Title: WBP1 WW domain-binding protein 1 in Homo sapiens

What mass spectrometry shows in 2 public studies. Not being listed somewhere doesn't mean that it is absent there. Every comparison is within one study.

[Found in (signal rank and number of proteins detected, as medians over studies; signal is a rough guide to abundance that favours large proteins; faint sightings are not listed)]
- THP-1 cells | rank 3700 of 7100 (1 study)

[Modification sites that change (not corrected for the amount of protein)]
- S112 phosphorylation (Q96G27): 10% serum (10 min) vs untreated [human BT-474 cells]: 3.3x lower (n=4)
- S112 phosphorylation (Q96G27): 10% serum (10 min) vs untreated [human cardiac myocytes (HCM) in culture]: 1.7x lower (n=4)